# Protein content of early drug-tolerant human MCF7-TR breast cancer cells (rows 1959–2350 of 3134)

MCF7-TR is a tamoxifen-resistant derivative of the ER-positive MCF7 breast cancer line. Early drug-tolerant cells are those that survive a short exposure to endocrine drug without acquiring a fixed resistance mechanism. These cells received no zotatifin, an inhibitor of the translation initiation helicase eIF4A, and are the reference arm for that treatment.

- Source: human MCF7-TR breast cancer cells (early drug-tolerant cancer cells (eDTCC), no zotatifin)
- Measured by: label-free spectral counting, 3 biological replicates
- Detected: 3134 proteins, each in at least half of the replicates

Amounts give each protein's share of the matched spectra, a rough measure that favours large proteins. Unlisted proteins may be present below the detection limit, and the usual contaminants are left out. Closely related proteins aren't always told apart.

| Rank | Gene name | Accession | Abundance (%) |
| --- | --- | --- | --- |
| 1959 | HOOK1 | Q9UJC3 | 0.012 |
| 1960 | FNDC3A | Q9Y2H6 | 0.012 |
| 1961 | EXD2 | Q9NVH0 | 0.012 |
| 1962 | COIL | P38432 | 0.012 |
| 1963 | HSPBP1 | Q9NZL4 | 0.012 |
| 1964 | CSNK1A1 | P48729 | 0.012 |
| 1965 | EFL1 | Q7Z2Z2 | 0.012 |
| 1966 | RPS16 | P62249 | 0.012 |
| 1967 | MRPS11 | P82912 | 0.012 |
| 1968 | AAR2 | Q9Y312 | 0.012 |
| 1969 | UBE2V1 | Q13404 | 0.012 |
| 1970 | RPS11 | P62280 | 0.012 |
| 1971 | LAMP2 | P13473 | 0.012 |
| 1972 | MTM1 | Q13496 | 0.012 |
| 1973 | TMEM205 | Q6UW68 | 0.012 |
| 1974 | SF3B6 | Q9Y3B4 | 0.012 |
| 1975 | RPL32 | P62910 | 0.012 |
| 1976 | CAPN2 | P17655 | 0.012 |
| 1977 | PSMD10 | O75832 | 0.012 |
| 1978 | ASH2L | Q9UBL3 | 0.012 |
| 1979 | AGO2 | Q9UKV8 | 0.012 |
| 1980 | MAPK14 | Q16539 | 0.012 |
| 1981 | ADI1 | Q9BV57 | 0.012 |
| 1982 | SEC61A1 | P61619 | 0.012 |
| 1983 | NPM3 | O75607 | 0.012 |
| 1984 | WDR18 | Q9BV38 | 0.012 |
| 1985 | ERBB2 | P04626 | 0.012 |
| 1986 | CLNS1A | P54105 | 0.012 |
| 1987 | MRPS27 | Q92552 | 0.012 |
| 1988 | SIRT5 | Q9NXA8 | 0.012 |
| 1989 | PPP1R2 | P41236 | 0.012 |
| 1990 | RBM28 | Q9NW13 | 0.012 |
| 1991 | NCOA5 | Q9HCD5 | 0.012 |
| 1992 | UQCR10 | Q9UDW1 | 0.012 |
| 1993 | LUC7L3 | O95232 | 0.012 |
| 1994 | F11R | Q9Y624 | 0.012 |
| 1995 | KLC2 | Q9H0B6 | 0.012 |
| 1996 | PUS7 | Q96PZ0 | 0.012 |
| 1997 | SSR3 | Q9UNL2 | 0.012 |
| 1998 | TM9SF1 | O15321 | 0.012 |
| 1999 | TAF15 | Q92804 | 0.012 |
| 2000 | PDCD4 | Q53EL6 | 0.012 |
| 2001 | EDF1 | O60869 | 0.012 |
| 2002 | PAFAH1B2 | P68402 | 0.012 |
| 2003 | EBP | Q15125 | 0.012 |
| 2004 | DUT | P33316 | 0.012 |
| 2005 | TTC1 | Q99614 | 0.012 |
| 2006 | INTS1 | Q8N201 | 0.012 |
| 2007 | HIBCH | Q6NVY1 | 0.012 |
| 2008 | ZC3H14 | Q6PJT7 | 0.012 |
| 2009 | EIF4G3 | O43432 | 0.012 |
| 2010 | SAP18 | O00422 | 0.012 |
| 2011 | UTP23 | Q9BRU9 | 0.012 |
| 2012 | EWSR1 | Q01844 | 0.012 |
| 2013 | ZFR | Q96KR1 | 0.012 |
| 2014 | VIRMA | Q69YN4 | 0.012 |
| 2015 | ACOT13 | Q9NPJ3 | 0.012 |
| 2016 | FAM98A | Q8NCA5 | 0.012 |
| 2017 | ATP5MF | P56134 | 0.012 |
| 2018 | ELAC2 | Q9BQ52 | 0.012 |
| 2019 | VPS51 | Q9UID3 | 0.012 |
| 2020 | TPT1 | P13693 | 0.012 |
| 2021 | GABPA | Q06546 | 0.012 |
| 2022 | COQ3 | Q9NZJ6 | 0.012 |
| 2023 | UBE3C | Q15386 | 0.012 |
| 2024 | MIA2 | Q96PC5 | 0.012 |
| 2025 | MACF1 | Q9UPN3 | 0.012 |
| 2026 | ARMCX3 | Q9UH62 | 0.012 |
| 2027 | FAAH | O00519 | 0.012 |
| 2028 | BCAS2 | O75934 | 0.012 |
| 2029 | CASKIN2 | Q8WXE0 | 0.012 |
| 2030 | AHCTF1 | Q8WYP5 | 0.012 |
| 2031 | TXNRD2 | Q9NNW7 | 0.012 |
| 2032 | SEC24B | O95487 | 0.012 |
| 2033 | PRCP | P42785 | 0.012 |
| 2034 | CLPTM1 | O96005 | 0.012 |
| 2035 | DHX16 | O60231 | 0.011 |
| 2036 | ZMYND8 | Q9ULU4 | 0.011 |
| 2037 | GTF3C4 | Q9UKN8 | 0.011 |
| 2038 | ACAT2 | Q9BWD1 | 0.011 |
| 2039 | SMG8 | Q8ND04 | 0.011 |
| 2040 | ITPA | Q9BY32 | 0.011 |
| 2041 | ALG13 | Q9NP73 | 0.011 |
| 2042 | WDR3 | Q9UNX4 | 0.011 |
| 2043 | CHORDC1 | Q9UHD1 | 0.011 |
| 2044 | EEFSEC | P57772 | 0.011 |
| 2045 | RPIA | P49247 | 0.01 |
| 2046 | SLC39A14 | Q15043 | 0.01 |
| 2047 | CLPTM1L | Q96KA5 | 0.01 |
| 2048 | FAM107B | Q9H098 | 0.01 |
| 2049 | WASHC2C | Q9Y4E1 | 0.01 |
| 2050 | OSBPL2 | Q9H1P3 | 0.01 |
| 2051 | NR2C2AP | Q86WQ0 | 0.01 |
| 2052 | SAFB2 | Q14151 | 0.01 |
| 2053 | MAPK1 | P28482 | 0.01 |
| 2054 | ADNP | Q9H2P0 | 0.01 |
| 2055 | FKBP9 | O95302 | 0.01 |
| 2056 | RAP1GDS1 | P52306 | 0.01 |
| 2057 | PARVA | Q9NVD7 | 0.01 |
| 2058 | RIC8A | Q9NPQ8 | 0.01 |
| 2059 | POLR2H | P52434 | 0.01 |
| 2060 | PPP3R1 | P63098 | 0.01 |
| 2061 | GPS1 | Q13098 | 0.01 |
| 2062 | SGTA | O43765 | 0.01 |
| 2063 | UMPS | P11172 | 0.01 |
| 2064 | PTCD3 | Q96EY7 | 0.01 |
| 2065 | HINT3 | Q9NQE9 | 0.01 |
| 2066 | PSMB10 | P40306 | 0.01 |
| 2067 | XPO4 | Q9C0E2 | 0.01 |
| 2068 | SRSF11 | Q05519 | 0.01 |
| 2069 | TLK2 | Q86UE8 | 0.01 |
| 2070 | AGPAT3 | Q9NRZ7 | 0.01 |
| 2071 | PEX16 | Q9Y5Y5 | 0.01 |
| 2072 | MGME1 | Q9BQP7 | 0.01 |
| 2073 | PTP4A1 | Q93096 | 0.01 |
| 2074 | CMAS | Q8NFW8 | 0.01 |
| 2075 | EHD1 | Q9H4M9 | 0.01 |
| 2076 | PPL | O60437 | 0.01 |
| 2077 | METAP2 | P50579 | 0.01 |
| 2078 | COG4 | Q9H9E3 | 0.01 |
| 2079 | PPP2R5C | Q13362 | 0.01 |
| 2080 | MAN1B1 | Q9UKM7 | 0.01 |
| 2081 | ARFGAP1 | Q8N6T3 | 0.01 |
| 2082 | PPID | Q08752 | 0.01 |
| 2083 | ARMC8 | Q8IUR7 | 0.01 |
| 2084 | DIABLO | Q9NR28 | 0.01 |
| 2085 | DDAH1 | O94760 | 0.01 |
| 2086 | AKAP1 | Q92667 | 0.01 |
| 2087 | ARPC1A | Q92747 | 0.01 |
| 2088 | KRR1 | Q13601 | 0.01 |
| 2089 | CYB5R1 | Q9UHQ9 | 0.01 |
| 2090 | SEC24A | O95486 | 0.01 |
| 2091 | SF3B5 | Q9BWJ5 | 0.01 |
| 2092 | VPS18 | Q9P253 | 0.01 |
| 2093 | MYCBP | Q99417 | 0.01 |
| 2094 | CYRIB | Q9NUQ9 | 0.01 |
| 2095 | CRIP2 | P52943 | 0.01 |
| 2096 | THOC6 | Q86W42 | 0.01 |
| 2097 | DCLK1 | O15075 | 0.01 |
| 2098 | TJP3 | O95049 | 0.01 |
| 2099 | M6PR | P20645 | 0.01 |
| 2100 | VBP1 | P61758 | 0.01 |
| 2101 | KRI1 | Q8N9T8 | 0.01 |
| 2102 | LSM3 | P62310 | 0.01 |
| 2103 | MAP1S | Q66K74 | 0.01 |
| 2104 | ZYX | Q15942 | 0.01 |
| 2105 | GNA11 | P29992 | 0.01 |
| 2106 | YES1 | P07947 | 0.01 |
| 2107 | YY1 | P25490 | 0.01 |
| 2108 | DHTKD1 | Q96HY7 | 0.01 |
| 2109 | RAB3GAP2 | Q9H2M9 | 0.01 |
| 2110 | COG2 | Q14746 | 0.01 |
| 2111 | SLC25A18 | Q9H1K4 | 0.01 |
| 2112 | RRM2B | Q7LG56 | 0.01 |
| 2113 | RELA | Q04206 | 0.01 |
| 2114 | NDUFS8 | O00217 | 0.01 |
| 2115 | CLU | P10909 | 0.01 |
| 2116 | TMSB10 | P63313 | 0.01 |
| 2117 | ARPC2 | O15144 | 0.01 |
| 2118 | BST2 | Q10589 | 0.01 |
| 2119 | PYGM | P11217 | 0.01 |
| 2120 | ATP6V1H | Q9UI12 | 0.01 |
| 2121 | SP110 | Q9HB58 | 0.01 |
| 2122 | ACAD8 | Q9UKU7 | 0.01 |
| 2123 | MPDU1 | O75352 | 0.01 |
| 2124 | UBE2G1 | P62253 | 0.01 |
| 2125 | PPM1H | Q9ULR3 | 0.01 |
| 2126 | PLOD3 | O60568 | 0.01 |
| 2127 | ARL6IP4 | Q66PJ3 | 0.01 |
| 2128 | C17orf75 | Q9HAS0 | 0.01 |
| 2129 | PIGS | Q96S52 | 0.01 |
| 2130 | CCDC51 | Q96ER9 | 0.01 |
| 2131 | AGRN | O00468 | 0.01 |
| 2132 | NHERF2 | Q15599 | 0.01 |
| 2133 | RBM19 | Q9Y4C8 | 0.01 |
| 2134 | DDX50 | Q9BQ39 | 0.01 |
| 2135 | RPS25 | P62851 | 0.01 |
| 2136 | GRSF1 | Q12849 | 0.01 |
| 2137 | SPCS3 | P61009 | 0.01 |
| 2138 | SSH3 | Q8TE77 | 0.01 |
| 2139 | EML2 | O95834 | 0.01 |
| 2140 | CEBPZ | Q03701 | 0.01 |
| 2141 | PRUNE1 | Q86TP1 | 0.01 |
| 2142 | DTD1 | Q8TEA8 | 0.01 |
| 2143 | RMND1 | Q9NWS8 | 0.01 |
| 2144 | CYFIP2 | Q96F07 | 0.01 |
| 2145 | TOM1L1 | O75674 | 0.01 |
| 2146 | SEH1L | Q96EE3 | 0.01 |
| 2147 | SELENOF | O60613 | 0.01 |
| 2148 | WDR82 | Q6UXN9 | 0.01 |
| 2149 | PPM1A | P35813 | 0.01 |
| 2150 | ARIH2 | O95376 | 0.01 |
| 2151 | RFC4 | P35249 | 0.01 |
| 2152 | OSBPL11 | Q9BXB4 | 0.01 |
| 2153 | FDPS | P14324 | 0.01 |
| 2154 | FIP1L1 | Q6UN15 | 0.01 |
| 2155 | ENPP1 | P22413 | 0.01 |
| 2156 | SNTB2 | Q13425 | 0.01 |
| 2157 | NTPCR | Q9BSD7 | 0.01 |
| 2158 | VPS28 | Q9UK41 | 0.01 |
| 2159 | TMEM109 | Q9BVC6 | 0.01 |
| 2160 | DHRS7B | Q6IAN0 | 0.01 |
| 2161 | LSM14B | Q9BX40 | 0.01 |
| 2162 | ADSS2 | P30520 | 0.01 |
| 2163 | EXOC8 | Q8IYI6 | 0.01 |
| 2164 | SRSF2 | Q01130 | 0.01 |
| 2165 | CSNK2B | P67870 | 0.01 |
| 2166 | RPL7L1 | Q6DKI1 | 0.01 |
| 2167 | PKLR | P30613 | 0.01 |
| 2168 | MPI | P34949 | 0.01 |
| 2169 | WDR37 | Q9Y2I8 | 0.01 |
| 2170 | RABL3 | Q5HYI8 | 0.01 |
| 2171 | SETD3 | Q86TU7 | 0.01 |
| 2172 | RPF2 | Q9H7B2 | 0.01 |
| 2173 | PNO1 | Q9NRX1 | 0.01 |
| 2174 | CCAR1 | Q8IX12 | 0.01 |
| 2175 | RRP1B | Q14684 | 0.01 |
| 2176 | CHCHD4 | Q8N4Q1 | 0.01 |
| 2177 | HK2 | P52789 | 0.01 |
| 2178 | ARPC5 | O15511 | 0.01 |
| 2179 | RSU1 | Q15404 | 0.01 |
| 2180 | RRAGC | Q9HB90 | 0.01 |
| 2181 | UROD | P06132 | 0.01 |
| 2182 | EPB41 | P11171 | 0.01 |
| 2183 | GTPBP1 | O00178 | 0.01 |
| 2184 | UAP1L1 | Q3KQV9 | 0.01 |
| 2185 | NIF3L1 | Q9GZT8 | 0.01 |
| 2186 | EIF4H | Q15056 | 0.01 |
| 2187 | PEX14 | O75381 | 0.01 |
| 2188 | FUT8 | Q9BYC5 | 0.01 |
| 2189 | MDC1 | Q14676 | 0.01 |
| 2190 | FKBP8 | Q14318 | 0.01 |
| 2191 | RPS6KA1 | Q15418 | 0.01 |
| 2192 | PDK3 | Q15120 | 0.01 |
| 2193 | NDUFA12 | Q9UI09 | 0.01 |
| 2194 | GRN | P28799 | 0.01 |
| 2195 | VAV2 | P52735 | 0.01 |
| 2196 | GNS | P15586 | 0.01 |
| 2197 | EPHX1 | P07099 | 0.01 |
| 2198 | OPTN | Q96CV9 | 0.01 |
| 2199 | GFUS | Q13630 | 0.01 |
| 2200 | ERGIC2 | Q96RQ1 | 0.01 |
| 2201 | PPP4R2 | Q9NY27 | 0.01 |
| 2202 | MYO18A | Q92614 | 0.01 |
| 2203 | HBS1L | Q9Y450 | 0.01 |
| 2204 | WDR36 | Q8NI36 | 0.01 |
| 2205 | METTL3 | Q86U44 | 0.01 |
| 2206 | INPP4B | O15327 | 0.01 |
| 2207 | STK3 | Q13188 | 0.0099 |
| 2208 | PDLIM1 | O00151 | 0.009 |
| 2209 | PAK4 | O96013 | 0.009 |
| 2210 | IGSF3 | O75054 | 0.0089 |
| 2211 | SLC38A10 | Q9HBR0 | 0.0089 |
| 2212 | TRA2A | Q13595 | 0.0089 |
| 2213 | ATP1B3 | P54709 | 0.0089 |
| 2214 | RPS26 | P62854 | 0.0089 |
| 2215 | CLPX | O76031 | 0.0089 |
| 2216 | PLCG1 | P19174 | 0.0089 |
| 2217 | EIF5 | P55010 | 0.0089 |
| 2218 | BCL2L13 | Q9BXK5 | 0.0089 |
| 2219 | VARS2 | Q5ST30 | 0.0089 |
| 2220 | ELOC | Q15369 | 0.0089 |
| 2221 | UBQLN4 | Q9NRR5 | 0.0089 |
| 2222 | FAM91A1 | Q658Y4 | 0.0089 |
| 2223 | PEPD | P12955 | 0.0089 |
| 2224 | DHX36 | Q9H2U1 | 0.0089 |
| 2225 | SCAMP2 | O15127 | 0.0089 |
| 2226 | VPS16 | Q9H269 | 0.0089 |
| 2227 | ARAF | P10398 | 0.0089 |
| 2228 | UBR3 | Q6ZT12 | 0.0089 |
| 2229 | HGS | O14964 | 0.0089 |
| 2230 | TOM1 | O60784 | 0.0089 |
| 2231 | MRPS17 | Q9Y2R5 | 0.0089 |
| 2232 | UBE3A | Q05086 | 0.0088 |
| 2233 | FKBP15 | Q5T1M5 | 0.0088 |
| 2234 | PTPN23 | Q9H3S7 | 0.0088 |
| 2235 | ACOT8 | O14734 | 0.0088 |
| 2236 | UBE2M | P61081 | 0.0088 |
| 2237 | NOL9 | Q5SY16 | 0.0088 |
| 2238 | MRTO4 | Q9UKD2 | 0.0088 |
| 2239 | RBM22 | Q9NW64 | 0.0088 |
| 2240 | TIPRL | O75663 | 0.0088 |
| 2241 | HIF1AN | Q9NWT6 | 0.0088 |
| 2242 | UFM1 | P61960 | 0.0088 |
| 2243 | FDFT1 | P37268 | 0.0088 |
| 2244 | RRM2 | P31350 | 0.0088 |
| 2245 | NAXD | Q8IW45 | 0.0088 |
| 2246 | PRMT3 | O60678 | 0.0088 |
| 2247 | SFXN3 | Q9BWM7 | 0.0088 |
| 2248 | NELFB | Q8WX92 | 0.0088 |
| 2249 | ACP2 | P11117 | 0.0088 |
| 2250 | PSMB9 | P28065 | 0.0088 |
| 2251 | NACC1 | Q96RE7 | 0.0088 |
| 2252 | VPS11 | Q9H270 | 0.0088 |
| 2253 | PHPT1 | Q9NRX4 | 0.0088 |
| 2254 | AGMAT | Q9BSE5 | 0.0088 |
| 2255 | RPL34 | P49207 | 0.0088 |
| 2256 | PLD3 | Q8IV08 | 0.0088 |
| 2257 | HSDL1 | Q3SXM5 | 0.0088 |
| 2258 | HACD2 | Q6Y1H2 | 0.0088 |
| 2259 | TMEM33 | P57088 | 0.0088 |
| 2260 | POGLUT1 | Q8NBL1 | 0.0088 |
| 2261 | LSM1 | O15116 | 0.0088 |
| 2262 | FAHD1 | Q6P587 | 0.0088 |
| 2263 | RMC1 | Q96DM3 | 0.0088 |
| 2264 | LIMS1 | P48059 | 0.0088 |
| 2265 | ORC2 | Q13416 | 0.0088 |
| 2266 | DRAP1 | Q14919 | 0.0088 |
| 2267 | AP3M1 | Q9Y2T2 | 0.0088 |
| 2268 | EML3 | Q32P44 | 0.0088 |
| 2269 | HS1BP3 | Q53T59 | 0.0088 |
| 2270 | EMC8 | O43402 | 0.0088 |
| 2271 | JAGN1 | Q8N5M9 | 0.0088 |
| 2272 | DNTTIP2 | Q5QJE6 | 0.0088 |
| 2273 | MRPL14 | Q6P1L8 | 0.0088 |
| 2274 | RPS28 | P62857 | 0.0088 |
| 2275 | PDLIM5 | Q96HC4 | 0.0088 |
| 2276 | PSMB8 | P28062 | 0.0088 |
| 2277 | EMC3 | Q9P0I2 | 0.0088 |
| 2278 | SLC39A11 | Q8N1S5 | 0.0088 |
| 2279 | DAZAP1 | Q96EP5 | 0.0088 |
| 2280 | RABEP1 | Q15276 | 0.0088 |
| 2281 | RPL22L1 | Q6P5R6 | 0.0088 |
| 2282 | TXN2 | Q99757 | 0.0088 |
| 2283 | CNP | P09543 | 0.0088 |
| 2284 | CIRBP | Q14011 | 0.0088 |
| 2285 | SLC7A1 | P30825 | 0.0088 |
| 2286 | PFDN4 | Q9NQP4 | 0.0088 |
| 2287 | AFG2A | Q8NB90 | 0.0088 |
| 2288 | HDHD3 | Q9BSH5 | 0.0088 |
| 2289 | POLE3 | Q9NRF9 | 0.0088 |
| 2290 | BIRC6 | Q9NR09 | 0.0088 |
| 2291 | CNPY3 | Q9BT09 | 0.0088 |
| 2292 | BASP1 | P80723 | 0.0088 |
| 2293 | ACOT9 | Q9Y305 | 0.0088 |
| 2294 | SF3A2 | Q15428 | 0.0088 |
| 2295 | IST1 | P53990 | 0.0088 |
| 2296 | STK24 | Q9Y6E0 | 0.0088 |
| 2297 | MAD2L1 | Q13257 | 0.0088 |
| 2298 | CLTB | P09497 | 0.0088 |
| 2299 | CIB1 | Q99828 | 0.0088 |
| 2300 | LTN1 | O94822 | 0.0088 |
| 2301 | ATG3 | Q9NT62 | 0.0088 |
| 2302 | DCAKD | Q8WVC6 | 0.0088 |
| 2303 | RBM8A | Q9Y5S9 | 0.0088 |
| 2304 | INTS7 | Q9NVH2 | 0.0088 |
| 2305 | CHID1 | Q9BWS9 | 0.0088 |
| 2306 | STAP2 | Q9UGK3 | 0.0088 |
| 2307 | SLC4A7 | Q9Y6M7 | 0.0088 |
| 2308 | LRRC40 | Q9H9A6 | 0.0088 |
| 2309 | BCKDHA | P12694 | 0.0088 |
| 2310 | ZNF598 | Q86UK7 | 0.0088 |
| 2311 | MRPL15 | Q9P015 | 0.0088 |
| 2312 | ARPC5L | Q9BPX5 | 0.0088 |
| 2313 | SNAPIN | O95295 | 0.0088 |
| 2314 | SLC12A2 | P55011 | 0.0088 |
| 2315 | SLC25A22 | Q9H936 | 0.0088 |
| 2316 | PEF1 | Q9UBV8 | 0.0088 |
| 2317 | SMAD2 | Q15796 | 0.0088 |
| 2318 | SMAD3 | P84022 | 0.0088 |
| 2319 | ARHGEF2 | Q92974 | 0.0088 |
| 2320 | DNAJB2 | P25686 | 0.0088 |
| 2321 | NECAP1 | Q8NC96 | 0.0088 |
| 2322 | MYL12B | O14950 | 0.0088 |
| 2323 | DOP1B | Q9Y3R5 | 0.0088 |
| 2324 | TUBAL3 | A6NHL2 | 0.0088 |
| 2325 | SSR1 | P43307 | 0.0088 |
| 2326 | MAD1L1 | Q9Y6D9 | 0.0088 |
| 2327 | COX5A | P20674 | 0.0088 |
| 2328 | SNRPG | P62308 | 0.0088 |
| 2329 | SULT2B1 | O00204 | 0.0088 |
| 2330 | OSBPL9 | Q96SU4 | 0.0088 |
| 2331 | ARMC10 | Q8N2F6 | 0.0088 |
| 2332 | NOC3L | Q8WTT2 | 0.0088 |
| 2333 | C11orf54 | Q9H0W9 | 0.0088 |
| 2334 | RER1 | O15258 | 0.0088 |
| 2335 | USP41 | Q3LFD5 | 0.0088 |
| 2336 | PUM3 | Q15397 | 0.0088 |
| 2337 | PPAN | Q9NQ55 | 0.0088 |
| 2338 | CAAP1 | Q9H8G2 | 0.0088 |
| 2339 | MYDGF | Q969H8 | 0.0088 |
| 2340 | SPNS1 | Q9H2V7 | 0.0088 |
| 2341 | TBL1Y | Q9BQ87 | 0.0088 |
| 2342 | MTMR14 | Q8NCE2 | 0.0088 |
| 2343 | PCYOX1L | Q8NBM8 | 0.0088 |
| 2344 | CORO1C | Q9ULV4 | 0.0088 |
| 2345 | COX4I1 | P13073 | 0.0088 |
| 2346 | PBXIP1 | Q96AQ6 | 0.0088 |
| 2347 | ASAH1 | Q13510 | 0.0088 |
| 2348 | BABAM1 | Q9NWV8 | 0.0088 |
| 2349 | VPS4B | O75351 | 0.0088 |
| 2350 | DFFA | O00273 | 0.0088 |